PA14_56550 Acyl-CoA dehydrogenase in Pseudomonas aeruginosa

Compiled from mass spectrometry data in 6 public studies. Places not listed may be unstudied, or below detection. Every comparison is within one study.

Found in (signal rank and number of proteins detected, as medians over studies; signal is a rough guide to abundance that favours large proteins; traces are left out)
- cultured cells | rank 1100 of 2700 (5 studies, 820 to 1400)

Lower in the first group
- nutrient-replete growth vs 48 h nitrogen starvation — Pseudomonas aeruginosa UCBPP-PA14 cells in MOPS minimal medium — 3.6× (n=4)
- 3 h vs 1 h of growth — Pseudomonas aeruginosa PA14 liquid cultures — 1.7× (n=4)